# BT_1016, Conserved protein with a conserved patatin-like phospholipase domain in Bacteroides thetaiotaomicron

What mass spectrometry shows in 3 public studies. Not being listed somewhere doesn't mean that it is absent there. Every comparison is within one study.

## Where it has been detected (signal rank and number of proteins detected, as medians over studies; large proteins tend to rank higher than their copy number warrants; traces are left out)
- cultured cells (Bacteroides thetaiotaomicron with Agathobacter rectalis)  no. 1100 of 2000 (1 study)
- cultured cells  no. 1200 of 1900 (2 studies, 1100 to 1200)

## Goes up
- egg-white protein vs glucose as sole carbon source, in Bacteroides thetaiotaomicron VPI-5482 cultures in minimal medium: 1.7× (n=3)
- BT1221 (G6PDH) deletion vs wild type, in whole cells of Bacteroides thetaiotaomicron VPI-5482: 8.8× (n=6)
- rokA (glucokinase) deletion vs wild type, in whole cells of Bacteroides thetaiotaomicron VPI-5482: 5.8× (n=5)
- rokA deletion in ppGpp0 background vs ppGpp0 alone, in whole cells of Bacteroides thetaiotaomicron VPI-5482: 2.4× (n=6)

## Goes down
- ppGpp0 in rokA deletion vs rokA deletion alone, in whole cells of Bacteroides thetaiotaomicron VPI-5482: 1.8× (n=5)